**CDC5L (Cell division cycle 5-like protein) in Bos taurus**

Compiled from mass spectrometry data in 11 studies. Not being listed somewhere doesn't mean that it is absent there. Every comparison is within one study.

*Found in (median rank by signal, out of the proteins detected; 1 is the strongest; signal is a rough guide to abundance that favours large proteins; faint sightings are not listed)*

* testis — #780 of 4400 (1 study)
* arcuate nucleus — #940 of 4300 (1 study)
* blastocyst — #890 of 2200 (2 studies, 640 to 1100)
* MDBK cells (Bos taurus with Caprine alphaherpesvirus 1) — #1100 of 3100 (1 study)
* MDBK cells — #1100 of 3100 (1 study)
* anterior pituitary — #1300 of 3800 (1 study)
* myoblasts — #1800 of 4800 (1 study)
* rumen epithelium — #1500 of 3000 (1 study)
* granulosa cells — #2300 of 4100 (1 study)
* submandibular gland — #2200 of 3100 (1 study)
* kidney — #3400 of 5200 (1 study)